**NDUFB10, NADH dehydrogenase [ubiquinone] 1 beta subcomplex subunit 10, Equus caballus**

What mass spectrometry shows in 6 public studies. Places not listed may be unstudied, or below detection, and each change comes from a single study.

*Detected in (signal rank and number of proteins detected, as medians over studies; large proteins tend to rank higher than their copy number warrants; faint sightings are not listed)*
- right ventricle  #130 of 4600 (1 study)
- left ventricle  #260 of 3600 (2 studies, 120 to 400)
- left atrium  #270 of 3100 (3 studies, 150 to 440)
- right atrium  #300 of 3900 (2 studies, 140 to 470)
- superficial digital flexor tendon  #1300 of 4600 (1 study)
- common digital extensor tendon  #1200 of 3800 (1 study)
- deep digital flexor tendon  #1400 of 3900 (1 study)
- myofibroblasts  #1400 of 3200 (1 study)
- articular cartilage  #1600 of 3000 (1 study)